Library-matched metabolites of Burkholderia cenocepacia C5424 grown in LB

Burkholderia cenocepacia is one of the most clinically important members of the Burkholderia cepacia complex, causing severe lung infections in cystic fibrosis. The clinical strain C5424 was cultured in LB broth with or without trimethoprim, an inhibitor of dihydrofolate reductase. Metabolites were named by matching LC-MS/MS fragment spectra to libraries, pooling all conditions.

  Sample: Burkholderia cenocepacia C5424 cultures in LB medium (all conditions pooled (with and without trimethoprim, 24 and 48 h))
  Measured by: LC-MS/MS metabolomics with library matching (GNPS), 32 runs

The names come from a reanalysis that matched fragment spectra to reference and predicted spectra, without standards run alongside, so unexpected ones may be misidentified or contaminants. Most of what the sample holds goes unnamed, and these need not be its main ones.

  C10:0 N-Acyl tryptophan	seen in 28 of 32 runs
  Cyclo(Trp-Pro)	seen in 13 of 32 runs
  4-Hydroxyquinoline	seen in 5 of 32 runs
  Phe-C10:0	seen in 2 of 32 runs

Apart from the cyclic dipeptide cyclo(Trp-Pro), the identifications are mostly N-acyl amino acids, such as decanoyl tryptophan and decanoyl phenylalanine. The cyclic dipeptide may partly come from the peptone-based medium.